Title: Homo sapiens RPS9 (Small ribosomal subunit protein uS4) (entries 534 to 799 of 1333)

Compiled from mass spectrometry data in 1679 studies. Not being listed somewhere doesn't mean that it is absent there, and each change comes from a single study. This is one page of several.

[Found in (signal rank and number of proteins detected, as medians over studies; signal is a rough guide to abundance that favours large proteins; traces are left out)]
- cardiac organoids  no. 330 of 5200 (2 studies, 310 to 350)
- DKFZ-BT40 cells  no. 340 of 5600 (1 study)
- K029A cells  no. 370 of 6600 (1 study)
- colorectal tumor  no. 290 of 4000 (5 studies, 62 to 620)
- CFPAC-1 cells  no. 220 of 2200 (2 studies, 200 to 240)
- low-grade serous ovarian carcinoma cell lines  no. 340 of 5500 (1 study)
- iPS cells  no. 270 of 3400 (5 studies, 72 to 430)
- blastocyst  no. 360 of 5800 (1 study)
- thrombus  no. 230 of 2300 (1 study)
- bone marrow stromal stem cells  no. 290 of 3700 (1 study)
- 3D bone model  no. 280 of 3300 (1 study)
- HaCaT cells  no. 230 of 2300 (10 studies, middle half 210 to 270)
- RPTEC/TERT1 cells  no. 280 of 3300 (2 studies, 170 to 380)
- HGEK-16 gingival keratinocytes (Homo sapiens with Aggregatibacter aphrophilus with Aggregatibacter actinomycetemcomitans)  no. 280 of 3300 (1 study)
- peripheral blood AML blasts  no. 360 of 5500 (1 study)
- breast cell lines  no. 230 of 2300 (1 study)
- memory T cells  no. 360 of 5500 (1 study)
- A673 cells  no. 370 of 5900 (2 studies, 280 to 460)
- A-498 cells  no. 350 of 5300 (2 studies, 190 to 520)
- endometrium  no. 300 of 4000 (1 study)
- HGEK-16 gingival keratinocytes  no. 270 of 3100 (1 study)
- pancreatic tumor stroma  no. 210 of 1900 (1 study)
- stem cell-derived cardiomyocyte aggregates  no. 310 of 4000 (1 study)
- A549-hACE2 cells  no. 400 of 6700 (1 study)
- Caco-2 cells (Homo sapiens with Severe acute respiratory syndrome coronavirus 2)  no. 350 of 5100 (4 studies, 86 to 470)
- CuFi-5 cells  no. 300 of 3700 (1 study)
- cancer cell lines  no. 420 of 6900 (2 studies, 290 to 540)
- glioblastoma stem cells  no. 270 of 2900 (2 studies, 160 to 380)
- dental pulp stem cells  no. 330 of 4400 (1 study)
- peripheral blood leukocytes  no. 320 of 4100 (1 study)
- HFFF-TERT fibroblasts (Homo sapiens with Human betaherpesvirus 5)  no. 420 of 7000 (2 studies, 370 to 470)
- mammary xenograft tumor (Homo sapiens with Mus musculus)  no. 460 of 8100 (1 study)
- BxPC-3 cells  no. 270 of 2800 (4 studies, 190 to 310)
- A549-hACE2 cells (Homo sapiens with Severe acute respiratory syndrome coronavirus 2)  no. 420 of 6700 (1 study)
- endothelial cells  no. 260 of 2700 (2 studies, 68 to 460)
- placental villi (Homo sapiens with Zika virus)  no. 290 of 3200 (1 study)
- glioblastoma  no. 300 of 3400 (8 studies, middle half 240 to 540)
- amnion  no. 240 of 2100 (1 study)
- ovarian clear cell carcinoma cells  no. 400 of 6100 (1 study)
- CA1 region of hippocampus  no. 380 of 5300 (1 study)
- coronary artery smooth muscle cells  no. 310 of 3600 (2 studies, 290 to 340)
- sonicate fluid  no. 270 of 2700 (1 study)
- GSC456 glioblastoma stem cells  no. 440 of 7000 (1 study)
- A549 cells (Homo sapiens with Simian adenovirus Y25 with Severe acute respiratory syndrome coronavirus 2)  no. 420 of 6400 (1 study)
- medial ganglionic eminence  no. 140 of 760 (1 study)
- monocytes  no. 280 of 2900 (4 studies, 170 to 1200)
- gingival epithelial cells  no. 180 of 1100 (1 study)
- kidney organoids  no. 320 of 3800 (2 studies, 280 to 370)
- foreskin fibroblasts  no. 290 of 3000 (3 studies, 160 to 560)
- NUGC cells  no. 250 of 2200 (1 study)
- striatum  no. 150 of 840 (1 study)
- jejunal mucosa  no. 420 of 6400 (1 study)
- osteoblasts  no. 440 of 7100 (1 study)
- MFM223 and MDA-MB-231 cells  no. 440 of 6900 (1 study)
- Caco-2 cells  no. 360 of 4500 (7 studies, 89 to 740)
- small airway  no. 270 of 2600 (1 study)
- Caki-2 cells  no. 240 of 2100 (2 studies, 200 to 290)
- pancreatic duct-like organoids  no. 380 of 5200 (2 studies, 370 to 390)
- liver  no. 360 of 4700 (21 studies, middle half 240 to 590)
- thoracic aorta  no. 440 of 6800 (1 study)
- LOUCY cells  no. 320 of 3600 (1 study)
- bone marrow-derived mesenchymal stromal cells  no. 140 of 650 (1 study)
- HGEK-16 gingival keratinocytes (Homo sapiens with Aggregatibacter actinomycetemcomitans)  no. 310 of 3300 (1 study)
- HK-2 cells (Homo sapiens with Severe acute respiratory syndrome coronavirus 2)  no. 350 of 4300 (1 study)
- olfactory bulb  no. 310 of 3300 (1 study)
- SNU-C5 cells  no. 480 of 8000 (1 study)
- HFFF2 cells  no. 440 of 6700 (1 study)
- ileum  no. 320 of 3500 (1 study)
- MOLT-4 cells  no. 400 of 5600 (2 studies, 180 to 630)
- tonsil  no. 320 of 3600 (2 studies, 260 to 390)
- cerebellar cortex  no. 150 of 790 (1 study)
- MSTO-211H spheroids  no. 100 of 360 (1 study)
- lateral ganglionic eminence  no. 150 of 770 (1 study)
- RPMI-8226 cells  no. 390 of 4900 (3 studies, 130 to 620)
- bone marrow mesenchymal progenitor cells  no. 330 of 3500 (1 study)
- SK-N-SH cells (Homo sapiens with Severe acute respiratory syndrome coronavirus 2)  no. 380 of 4600 (1 study)
- C-28/I2 cells  no. 350 of 3800 (1 study)
- skin  no. 250 of 2000 (15 studies, middle half 190 to 610)
- SNU-C5 cells (Homo sapiens with Escherichia coli)  no. 540 of 9100 (1 study)
- ovary  no. 340 of 3600 (2 studies, 240 to 440)
- gingival crevicular fluid (Homo sapiens with microbial community)  no. 280 of 2500 (1 study)
- PeTa cells  no. 350 of 3700 (1 study)
- HepaRG cells  no. 270 of 2200 (3 studies, 230 to 310)
- trigeminal ganglion  no. 280 of 2300 (1 study)
- neuroblastoma cells  no. 230 of 1600 (3 studies, 91 to 240)
- substantia nigra  no. 400 of 4800 (3 studies, 260 to 460)
- ALL-SIL cells  no. 330 of 3300 (1 study)
- CD8+ T cells  no. 280 of 2400 (4 studies, 55 to 410)
- pancreatic tumor  no. 410 of 5100 (4 studies, 320 to 760)
- HGEK-16 gingival keratinocytes (Homo sapiens with Aggregatibacter aphrophilus)  no. 340 of 3300 (1 study)
- diffuse intrinsic pontine glioma cells  no. 300 of 2600 (1 study)
- gastric tumor stroma  no. 230 of 1500 (1 study)
- KARPAS-45 cells  no. 340 of 3400 (1 study)
- keratinocytes  no. 370 of 4100 (6 studies, 94 to 680)
- differentiated SH-SY5Y cells  no. 210 of 1300 (1 study)
- iPSC-derived retinal pigment epithelium  no. 510 of 7600 (1 study)
- meibomian gland carcinoma cells  no. 360 of 3800 (1 study)
- craniopharyngioma  no. 360 of 3600 (1 study)
- WM989-A6-G3 cells  no. 100 of 280 (1 study)
- skeletal muscle fibers  no. 300 of 2400 (5 studies, 130 to 1000)
- SiHa cells  no. 230 of 1400 (1 study)
- NUGC-4 cells  no. 290 of 2300 (1 study)
- 451Lu cells  no. 380 of 4000 (1 study)
- LN-229 cells  no. 320 of 2900 (1 study)
- urothelial tumoroids  no. 380 of 3800 (1 study)
- urothelial tumor cells  no. 370 of 3700 (1 study)
- endometrial stromal cells  no. 220 of 1300 (1 study)
- midbrain organoids  no. 490 of 6300 (1 study)
- TEX cells  no. 500 of 6800 (1 study)
- D283 Med cells  no. 600 of 9600 (1 study)
- subplate  no. 180 of 830 (1 study)
- subcutaneous adipose tissue  no. 390 of 3900 (3 studies, 210 to 640)
- adipocytes  no. 380 of 3700 (2 studies, 140 to 620)
- organotypic epidermis  no. 510 of 6700 (1 study)
- synovial membrane  no. 520 of 7000 (1 study)
- LM3 cells  no. 460 of 5300 (1 study)
- glioblastoma tumor  no. 350 of 3100 (1 study)
- cervical squamous cell carcinoma cells  no. 500 of 6300 (1 study)
- metastatic tumor  no. 290 of 2100 (1 study)
- MDA-MB-435 cells  no. 280 of 2000 (1 study)
- Huh7 cells (Homo sapiens with Dengue virus)  no. 270 of 1800 (1 study)
- tumor  no. 500 of 6200 (1 study)
- pluripotent stem cell-derived neurons  no. 410 of 4100 (1 study)
- monocyte-derived dendritic cells  no. 300 of 2100 (1 study)
- SU-DIPGXIII cells  no. 330 of 2600 (1 study)
- RERF-LC-KJ cells  no. 370 of 3300 (1 study)
- Huh7 cells (Homo sapiens with Zika virus)  no. 280 of 1800 (1 study)
- GP2d cells  no. 510 of 6200 (1 study)
- perirhinal cortex  no. 450 of 4900 (1 study)
- CD34+ bone marrow cells  no. 420 of 4100 (1 study)
- NALM-6 cells  no. 590 of 8100 (1 study)
- ileal surface epithelium  no. 210 of 1100 (1 study)
- UPMD2 cells  no. 370 of 3200 (1 study)
- thymus  no. 370 of 3100 (1 study)
- decidua  no. 290 of 1900 (1 study)
- lung  no. 370 of 3100 (11 studies, middle half 320 to 620)
- germinal vesicle oocytes  no. 520 of 6000 (1 study)
- Tig120 fibroblasts  no. 400 of 3500 (1 study)
- NB1 cells  no. 620 of 8300 (2 studies, 180 to 1000)
- brainstem  no. 430 of 4000 (1 study)
- jejunal enterocytes  no. 530 of 6200 (1 study)
- mature monocyte-derived dendritic cells  no. 420 of 3800 (1 study)
- iPSC-derived neural cells  no. 620 of 8300 (1 study)
- prostate  no. 340 of 2500 (5 studies, 81 to 940)
- SNU-423 cells  no. 560 of 6600 (1 study)
- prostate tumor xenograft  no. 270 of 1500 (1 study)
- terminal ileum  no. 270 of 1500 (1 study)
- cortical neurons  no. 320 of 2200 (1 study)
- RT-112 cells  no. 350 of 2600 (2 studies, 150 to 550)
- dorsal subventricular zone  no. 190 of 770 (1 study)
- Caki-1 cells  no. 330 of 2200 (3 studies, 150 to 350)
- intrahepatic cholangiocarcinoma cell lines  no. 360 of 2700 (1 study)
- cultured breast cell line  no. 590 of 6900 (1 study)
- temporal artery  no. 460 of 4200 (1 study)
- oral squamous cell carcinoma tissue  no. 290 of 1700 (1 study)
- coronary artery endothelial cells  no. 450 of 3900 (4 studies, 74 to 810)
- H1975 cells  no. 390 of 3000 (1 study)
- chorionic villi  no. 240 of 1100 (2 studies, 230 to 260)
- H1688 cells  no. 340 of 2200 (1 study)
- CHME3 cells  no. 450 of 3800 (1 study)
- temporal cortex  no. 500 of 4800 (2 studies, 370 to 640)
- trophoblast stem cells  no. 530 of 5200 (2 studies, 31 to 1000)
- monocyte-derived mature dendritic cells  no. 460 of 3900 (1 study)
- pancreatic stellate cells  no. 370 of 2600 (2 studies, 160 to 590)
- Hep3B2.1-7 cells  no. 600 of 6600 (1 study)
- SNU-387 cells  no. 580 of 6300 (2 studies, 61 to 1100)
- colorectal cancer organoids  no. 500 of 4600 (4 studies, 200 to 790)
- C3A cells  no. 430 of 3400 (1 study)
- JJN-3 cells  no. 680 of 8400 (1 study)
- spinal cord  no. 210 of 820 (1 study)
- intestinal epithelial cell monolayers  no. 550 of 5500 (1 study)
- myocardium  no. 400 of 2800 (1 study)
- adipose tissue mast cells  no. 410 of 3000 (1 study)
- mature monocyte-derived dendritic cells (Homo sapiens with human herpesvirus 1)  no. 460 of 3800 (1 study)
- MRC-5 cells (Homo sapiens with Simian adenovirus Y25 with Severe acute respiratory syndrome coronavirus 2)  no. 580 of 5900 (1 study)
- OCI-Ly1 cells  no. 680 of 7900 (1 study)
- SW480 and SW620 cells  no. 460 of 3700 (1 study)
- LX-2 cells  no. 660 of 7300 (2 studies, 160 to 1200)
- IMR-32 cells  no. 440 of 3200 (1 study)
- monocyte-derived macrophages  no. 480 of 3900 (10 studies, middle half 370 to 530)
- HCC38 cells  no. 240 of 960 (1 study)
- cartilage chondrocytes  no. 440 of 3100 (1 study)
- SK-MEL-239 cells  no. 540 of 4700 (1 study)
- umbilical cord blood  no. 370 of 2200 (1 study)
- iPSC-derived neuronal cells  no. 690 of 7600 (1 study)
- glomeruli  no. 320 of 1600 (3 studies, 190 to 460)
- MDA-MB-436 cells  no. 320 of 1600 (1 study)
- WPMY-1 cells  no. 440 of 3100 (1 study)
- monocyte-derived mature dendritic cells (Homo sapiens with Human alphaherpesvirus 1)  no. 500 of 3900 (1 study)
- hepatocyte spheroids  no. 460 of 3200 (3 studies, 370 to 470)
- DKFZ-BT66 cells  no. 610 of 5700 (1 study)
- mature monocyte-derived dendritic cells (Homo sapiens with human herpesvirus 2)  no. 510 of 3800 (1 study)
- lymphoblastoid cells  no. 490 of 3600 (2 studies, 240 to 740)
- menstrual blood-derived mesenchymal stem cells  no. 290 of 1300 (1 study)
- NCI-H1568 cells  no. 700 of 7200 (1 study)
- 786-O cells  no. 340 of 1600 (3 studies, 190 to 490)
- iPSC-derived skeletal muscle cells  no. 280 of 1200 (1 study)
- soleus muscle  no. 510 of 3600 (1 study)
- HCCLM3 cells  no. 650 of 5800 (1 study)
- iPSC-derived cortical neurons  no. 630 of 5500 (2 studies, 190 to 1100)
- iPSC-derived neural stem cells (Homo sapiens with Zika virus)  no. 330 of 1500 (1 study)
- blood  no. 500 of 3400 (1 study)
- bile duct  no. 450 of 2800 (2 studies, 190 to 710)
- cerebral cortex  no. 590 of 4600 (6 studies, 120 to 1400)
- spleen  no. 490 of 3200 (1 study)
- monocyte-derived mature dendritic cells (Homo sapiens with Human alphaherpesvirus 2)  no. 540 of 3900 (1 study)
- esophagus  no. 460 of 2800 (6 studies, 49 to 690)
- iPSC-derived neural stem cells  no. 340 of 1500 (1 study)
- neural stem cell spheroids  no. 450 of 2600 (1 study)
- AC16 cells (Homo sapiens with Severe acute respiratory syndrome coronavirus 2)  no. 590 of 4400 (1 study)
- brain  no. 590 of 4500 (4 studies, 170 to 910)
- colon submucosa/wall  no. 490 of 3000 (1 study)
- meninges  no. 470 of 2800 (2 studies, 230 to 710)
- B cells  no. 480 of 2900 (3 studies, 180 to 1300)
- intracellular in epithelial cells (Pseudomonas aeruginosa with Homo sapiens)  no. 580 of 4200 (1 study)
- glomerulus  no. 360 of 1600 (6 studies, 88 to 580)
- intestinal organoids  no. 310 of 1200 (2 studies, 220 to 410)
- left atrium  no. 660 of 5300 (1 study)
- skeletal muscle myotubes  no. 530 of 3400 (2 studies, 420 to 650)
- MO3.13 cells  no. 390 of 1800 (4 studies, 150 to 830)
- Huh7 cells (Homo sapiens with Poliovirus)  no. 390 of 1800 (1 study)
- brown adipocytes  no. 520 of 3100 (1 study)
- left ventricle  no. 660 of 5000 (5 studies, 320 to 920)
- entorhinal cortex  no. 650 of 4800 (1 study)
- QH cells  no. 560 of 3500 (1 study)
- breast  no. 480 of 2600 (5 studies, 170 to 560)
- paraganglioma  no. 550 of 3500 (1 study)
- occipital artery  no. 610 of 4200 (1 study)
- articular cartilage  no. 240 of 630 (3 studies, 220 to 300)
- alveoli  no. 360 of 1400 (1 study)
- dermis  no. 450 of 2300 (3 studies, 300 to 1300)
- kidney cortex  no. 530 of 3100 (3 studies, 14 to 660)
- semen  no. 410 of 1800 (1 study)
- HLE-B3 cells  no. 660 of 4600 (1 study)
- oocytes  no. 420 of 1900 (1 study)
- sperm  no. 500 of 2600 (9 studies, middle half 290 to 700)
- colon mucosa  no. 560 of 3300 (3 studies, 400 to 800)
- kidney  no. 530 of 3000 (9 studies, middle half 490 to 760)
- tumor-associated macrophages  no. 670 of 4700 (2 studies, 370 to 980)
- BT12 cells  no. 480 of 2400 (1 study)
- 2-cell embryo  no. 770 of 6100 (1 study)
- 3D intestinal model  no. 320 of 1100 (1 study)
- 3D intestinal model (Homo sapiens with Entamoeba histolytica)  no. 350 of 1200 (1 study)
- gingiva  no. 380 of 1400 (1 study)
- chronic lymphocytic leukemia cells  no. 640 of 4000 (2 studies, 230 to 1000)
- placenta  no. 460 of 2100 (2 studies, 420 to 490)
- iPSC-derived neural stem cells (Homo sapiens with Dengue virus)  no. 390 of 1500 (1 study)
- BeWo b30 cells  no. 640 of 4000 (1 study)
- epidermal keratinocytes  no. 550 of 2900 (3 studies, 150 to 700)
- embryoid bodies  no. 870 of 7200 (1 study)
- interventricular septum  no. 760 of 5400 (1 study)
- carotid atherosclerotic plaque  no. 570 of 3000 (2 studies, 450 to 690)
- sensorimotor cortex  no. 590 of 3200 (1 study)
- BJ fibroblasts  no. 520 of 2500 (1 study)
- ocular surface  no. 420 of 1600 (1 study)
- middle temporal gyrus  no. 620 of 3200 (1 study)
- urinary bladder  no. 610 of 3100 (2 studies, 250 to 960)
- cartilage  no. 280 of 620 (1 study)
- skeletal muscle  no. 530 of 2300 (14 studies, middle half 470 to 640)
- UPMM3 cells  no. 630 of 3200 (1 study)
- visceral adipose tissue  no. 540 of 2400 (2 studies, 530 to 550)
- right atrium  no. 810 of 5200 (2 studies, 640 to 980)
- testis  no. 700 of 3900 (2 studies, 350 to 1000)
- blood neutrophils  no. 660 of 3500 (10 studies, middle half 570 to 770)
- uterine fluid  no. 550 of 2400 (1 study)
- VM-Cub-1 cells  no. 560 of 2400 (1 study)